grpE – Protein GrpE, Proteus mirabilis

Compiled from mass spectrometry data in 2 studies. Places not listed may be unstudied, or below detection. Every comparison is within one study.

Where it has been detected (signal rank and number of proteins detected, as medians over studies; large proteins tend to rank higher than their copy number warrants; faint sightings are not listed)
  biofilm (Proteus mirabilis with Escherichia coli with Enterococcus faecalis); #260 of 5700 (1 study)
  biofilm (Proteus mirabilis with Escherichia coli); #320 of 5300 (1 study)
  biofilm (Proteus mirabilis with Enterococcus faecalis); #330 of 5000 (1 study)
  cultured cells; #310 of 1700 (1 study)